== Rattus norvegicus Hadhb Trifunctional enzyme subunit beta, mitochondrial ==

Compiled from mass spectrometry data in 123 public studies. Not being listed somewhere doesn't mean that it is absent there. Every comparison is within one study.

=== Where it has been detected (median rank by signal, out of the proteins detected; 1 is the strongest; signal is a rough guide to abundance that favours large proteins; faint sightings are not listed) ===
- left ventricle: rank 30 of 5400 (1 study)
- left atrium: rank 60 of 5600 (1 study)
- right ventricle: rank 48 of 3200 (2 studies, 31 to 66)
- heart ventricle: rank 40 of 2100 (1 study)
- right atrium: rank 69 of 5700 (1 study)
- atrial cardiomyocytes: rank 78 of 4400 (1 study)
- heart: rank 58 of 2100 (14 studies, middle half 48 to 70)
- Sertoli cells: rank 93 of 4400 (1 study)
- kidney tubules: rank 120 of 5900 (1 study)
- spermatocytes: rank 100 of 4300 (1 study)
- heart left ventricle: rank 88 of 3000 (6 studies, 33 to 150)
- spermatids: rank 140 of 4200 (1 study)
- testis: rank 120 of 3000 (4 studies, 69 to 280)
- ovary: rank 120 of 2400 (1 study)
- cardiomyocytes: rank 140 of 3500 (4 studies, 77 to 330)
- cardiomyocyte-neuron co-culture: rank 120 of 2500 (1 study)
- glomerulus: rank 190 of 6200 (1 study)
- liver microtissues: rank 78 of 880 (1 study)
- liver: rank 150 of 3000 (14 studies, middle half 110 to 180)
- trigeminal ganglion: rank 210 of 4800 (1 study)
- kidney: rank 200 of 4000 (6 studies, 110 to 340)
- INS-1 cells: rank 220 of 5000 (1 study)
- muscle: rank 120 of 1400 (1 study)
- R28 cells: rank 220 of 4200 (1 study)
- INS-1E cells: rank 280 of 6300 (2 studies, 240 to 330)
- submandibular gland: rank 260 of 4700 (1 study)
- ependymal cells: rank 140 of 1100 (1 study)
- bone marrow mesenchymal stromal cells: rank 370 of 7300 (1 study)
- skeletal muscle: rank 220 of 2600 (2 studies, 120 to 330)
- primary hepatocytes: rank 210 of 2200 (1 study)
- prostate: rank 280 of 3900 (1 study)
- tibialis anterior muscle: rank 120 of 640 (1 study)
- neurointermediate lobe of pituitary: rank 420 of 7400 (2 studies, 340 to 490)
- INS-1 832/13 cells: rank 300 of 3200 (1 study)
- NR8383 cells: rank 330 of 3700 (2 studies, 280 to 370)
- spinal cord: rank 420 of 5500 (4 studies, 360 to 600)
- plantaris muscle: rank 190 of 1100 (1 study)
- lung: rank 440 of 5100 (3 studies, 230 to 690)
- oligodendrocyte precursor cells: rank 360 of 3400 (1 study)
- cultured neuronal cells: rank 500 of 6300 (1 study)
- cerebellar white matter: rank 450 of 4900 (1 study)
- thymus: rank 420 of 3800 (1 study)
- colon: rank 290 of 1800 (1 study)
- gastrocnemius muscle: rank 140 of 400 (1 study)
- RCS cells: rank 400 of 3400 (1 study)
- cochlea: rank 320 of 2000 (1 study)
- lateral septum: rank 470 of 3800 (1 study)
- cardiac fibroblasts: rank 410 of 2800 (1 study)
- C6 cells: rank 260 of 1100 (2 studies, 190 to 330)
- medial amygdala: rank 580 of 4500 (1 study)
- primitive heart tube: rank 740 of 7100 (1 study)
- astrocytes: rank 430 of 2200 (2 studies, 310 to 560)
- brain: rank 530 of 3200 (9 studies, middle half 470 to 570)
- cortical neurons: rank 550 of 3300 (2 studies, 500 to 610)
- spinal dorsal horn: rank 400 of 1700 (1 study)
- biotube graft: rank 400 of 1600 (1 study)
- cerebellum molecular layer: rank 750 of 5100 (1 study)
- hippocampus: rank 680 of 4200 (10 studies, middle half 540 to 830)
- NR8383 macrophages: rank 380 of 1300 (1 study)
- medial prefrontal cortex: rank 790 of 4500 (1 study)
- spleen: rank 640 of 2600 (1 study)
- nucleus accumbens: rank 980 of 5900 (2 studies, 460 to 1500)
- neocortex: rank 800 of 3300 (1 study)
- frontal cortex: rank 1100 of 5800 (2 studies, 1100 to 1200)
- heart primordium: rank 1300 of 7200 (1 study)
- blood: rank 750 of 1400 (1 study)
- cerebral cortex: rank 1400 of 3900 (1 study)
- PC12 cells: rank 1500 of 3700 (2 studies, 590 to 2400)
- visual cortex: rank 1300 of 1900 (1 study)

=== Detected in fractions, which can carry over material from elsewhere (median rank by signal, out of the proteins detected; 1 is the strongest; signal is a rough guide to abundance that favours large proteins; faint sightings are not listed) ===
- right ventricle, mitochondria: rank 16 of 2500 (1 study)
- INS-1E cells, membranes: rank 93 of 9300 (1 study)
- heart, mitochondria: rank 30 of 790 (1 study)
- cardiomyocytes, membranes and myofilaments: rank 53 of 1500 (1 study)
- kidney, mitochondria: rank 69 of 810 (1 study)
- hippocampus, synaptosomes: rank 180 of 2100 (1 study)
- hippocampus, synaptoneurosomes: rank 300 of 3800 (1 study)
- liver, microsomes: rank 380 of 5400 (1 study)
- spermatids, manchette: rank 240 of 1700 (1 study)
- INS-1E cells, nucleus: rank 630 of 9300 (1 study)
- cultured neurons, membranes: rank 320 of 2300 (1 study)
- frontal cortex, synaptosomes: rank 620 of 6700 (1 study)
- prefrontal cortex, synaptosomes: rank 340 of 1800 (1 study)
- striatum, membranes: rank 550 of 2400 (1 study)
- L6 myoblasts, membranes: rank 1400 of 6200 (1 study)

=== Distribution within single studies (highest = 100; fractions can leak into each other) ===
- left ventricle 100, right ventricle 91, left atrium 37, right atrium 33
- heart 100, skeletal muscle 38, liver 25, testis 17, down to spleen 3
- kidney 100, testis 80, skeletal muscle 78, lung 32
- liver 100, testis 78, kidney 71, brain 30
- fractions of INS-1E cells: membranes 100, whole 33, nucleus 27, cytoplasm 1

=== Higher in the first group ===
- angiotumoroid (tumor cells plus microvascular fragments) vs tumor cell spheroid, in angiotumoroids of primary rat breast tumor cells co-cultured with adipose-derived microvascular fragments in low-attachment culture vs spheroids of primary rat breast tumor cells grown in low-attachment culture: 1.6-fold (n=4)
- 7-day myotubes vs undifferentiated myoblasts, in membrane-enriched fraction of rat L6 myoblast cell line differentiated into myotubes: 1.8-fold (n=3)

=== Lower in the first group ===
- 15 days vs day of myocardial infarction, untreated, in heart tissue of rats: 1.9-fold (n=3)
- supravalvar aortic stenosis vs sham control, both sedentary, in left ventricle myocardium of adult Wistar rats: 2.2-fold (n=10)
- low-dose disulfiram vs control diet, in liver of adult male Sprague-Dawley rats fed a standard diet: 1.7-fold (n=8)
- high-dose disulfiram vs control diet, in liver of adult male Sprague-Dawley rats fed a standard diet: 2.2-fold (n=8)
- Tbx18 transduction vs GFP transduction, in neonatal rat ventricular myocytes in culture: 1.3-fold (n=5)

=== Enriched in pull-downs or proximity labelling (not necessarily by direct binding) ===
- AKAP2 immunoprecipitation vs control IgG, in anti-AKAP2 immunoprecipitations from primary rat cardiac fibroblasts: quantified only in AKAP2 IP (n=3)

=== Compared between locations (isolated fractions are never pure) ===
- brain vs liver, in Rattus norvegicus: 3.1-fold lower (n=3)
- C6 glioma cells vs astrocytes, in Rattus norvegicus: 1.6-fold higher (n=11)
- cardiac fibroblasts vs cardiomyocytes, in Rattus norvegicus: 2.8-fold lower (n=3)
- cytoplasm vs total lysate, in Rattus norvegicus INS-1E cells: 120-fold lower (n=3)
- membrane fraction vs total lysate, in Rattus norvegicus INS-1E cells: 2.5-fold higher (n=3)
- kidney vs lung, in Rattus norvegicus: 3.2-fold higher (n=8, technical repeats)
- tubules vs glomeruli, after ex vivo perifusion, in Rattus norvegicus: 2-fold higher (n=3)
- left atrium vs left ventricle, in heart tissue of rats: 2.7-fold lower (n=3)
- liver vs brain, in Rattus norvegicus: 3.7-fold higher (n=8, technical repeats)
- lung vs kidney, in Rattus norvegicus: 3.4-fold lower (n=4)
- skeletal muscle vs liver, both fresh frozen, in Rattus norvegicus: 1.6-fold higher (n=4)
- right atrium vs right ventricle, in heart tissue of rats: 2.8-fold lower (n=3)
- skeletal muscle vs heart, in Rattus norvegicus: 2.2-fold lower (n=8, technical repeats)